**Polar metabolites in blood plasma of healthy ambulatory adults**

Plasma was collected from healthy ambulatory adults who served as controls in a study of septic shock, bacteremia and cardiogenic shock. Polar metabolites were extracted with acetonitrile and measured by untargeted hydrophilic-interaction liquid chromatography–mass spectrometry, with identities assigned by matching mass and retention time to reference standards.

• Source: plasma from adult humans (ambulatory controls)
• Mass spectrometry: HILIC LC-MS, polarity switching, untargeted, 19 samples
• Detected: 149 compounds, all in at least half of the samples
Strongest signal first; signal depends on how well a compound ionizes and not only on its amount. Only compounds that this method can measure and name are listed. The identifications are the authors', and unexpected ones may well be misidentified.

rank	name
1	Proline
2	Betaine
3	Lactic acid
4	CAR 2:0
5	Phenylalanine
6	3-Methyl-2-oxovaleric acid or 4-Methyl-2-oxovaleric acid
7	Hexose
8	Carnitine
9	Tryptophan
10	Leucine
11	Valine
12	Tyrosine
13	Hippuric acid
14	Trigonelline
15	Isoleucine
16	Threonine or Allothreonine or Homoserine
17	Alanine
18	Taurine
19	Pyroglutamic acid
20	3-Hydroxybutyric acid or 3-Hydroxyisobutyric acid
21	Lysine
22	Creatinine
23	Pipecolic acid
24	Methionine
25	Ornithine
26	Aminobutyric acid or Aminoisobutyric acid
27	N-Methyl-2-pyridone-5-carboxamide
28	Glyceric acid
29	Arginine
30	2-Hydroxybutyric acid
31	CAR 3:0
32	4-Hydroxyphenyllactic acid
33	Cystine
34	Uridine
35	N6,N6,N6-Trimethyllysine
36	Glutaric acid or Monoethylmalonic acid
37	CAR 4:0
38	Hydroxybenzoic acid or Salicylic acid
39	Glutamine
40	Paraxanthine or Theophylline or Theobromine
41	Hypoxanthine
42	Pseudouridine
43	2-Oxobutyric acid
44	Theophylline or Paraxanthine or Theobromine
45	Kynurenine
46	Caffeine
47	Creatine
48	Nicotinamide
49	O-Acetylserine or N-Acetylserine
50	1-Methylnicotinamide
51	Pyruvic acid
52	Octanoic acid
53	Decanoic acid
54	Histidine
55	Urocanic acid
56	Acetoacetic acid
57	N-Acetylglycine
58	Glycine
59	Nonanoic acid
60	Glyoxylic acid
61	Hexanoic acid or Cyclohexanediol
62	Benzoic acid
63	Hexosamine
64	Serine
65	10-Hydroxydecanoic acid
66	N-Acetylneuraminic acid
67	Phosphorylcholine
68	Allantoin
69	N-Acetylalanine
70	Xanthine
71	Malic acid
72	Indole-3-acetic acid
73	Sarcosine
74	Gluconic acid
75	4-Pyridoxic acid
76	Deoxycarnitine
77	CAR 12:0
78	4-Hydroxyphenylacetic acid or Mandelic acid
79	Ribitol or Xylitol or Arabitol
80	gamma-Glutamylthreonine
81	Hydroxypyridine
82	Pantothenic acid
83	Hydroxyindoleacetic acid
84	3-(2-Hydroxyphenyl)propanoic acid
85	Chenodeoxycholic acid or Deoxycholic acid
86	N-Formylmethionine
87	Pentose
88	Aminolevulinic acid or Hydroxyproline
89	2-Hydroxy-4-(methylthio)butanoic acid
90	N-Acetylputrescine
91	Phenol
92	Hydroxydodecanoic acid
93	Kynurenic acid
94	Citrulline
95	Hydroxyproline
96	Heptanoic acid
97	Uridine or Pseudouridine
98	Indole-3-acetamide
99	Cytosine
100	Imidazoleacetic acid
101	4-Acetamidobutanoic acid
102	Asparagine
103	N-Acetylmethionine
104	Aspartic acid
105	Orotic acid
106	N-Methylaspartic acid or Glutamic acid
107	3-Aminosalicylic acid or 3-Hydroxyanthranilic acid
108	N-Acetylhexosamine
109	Quinic acid
110	N-Acetylphenylalanine
111	Glycocholic acid
112	Pyrrole-2-carboxylic acid
113	Nicotinic acid
114	3-Ureidopropionic acid
115	5-Methylcytosine
116	N-Formylglycine
117	1-Methylhistidine
118	Uracil
119	Dimethylarginine
120	N-Acetylcysteine
121	Phenylpyruvic acid
122	Gluconolactone
123	Adenine
124	5-Hydroxytryptophan
125	Vanillylmandelic acid
126	Phenylacetic acid
127	1-Aminocyclopropanecarboxylic acid
128	N-Acetylasparagine
129	Cortisol
130	4-Coumaric acid
131	Phenethylamine
132	Dihydrouracil
133	Erythritol
134	Dihydroorotic acid
135	N-Acetyltryptophan
136	Xanthurenic acid
137	Inosine
138	3-Aminophenol or 2-Aminophenol
139	5-Hydroxylysine
140	Guanosine
141	Riboflavin
142	Cholic acid
143	5-Hydroxyindoleacetic acid
144	Formiminoglutamic acid
145	Cystathionine
146	Biotin
147	Xanthosine
148	N-alpha-Acetyllysine
149	Argininosuccinic acid

Ranking follows detector signal, which depends strongly on how well each compound ionizes, so it is not a ranking by concentration; glutamine, one of the most concentrated amino acids in plasma, sits well down the list. Diet-derived compounds such as hippuric acid, trigonelline and caffeine and its metabolites are prominent, as is expected in free-living people.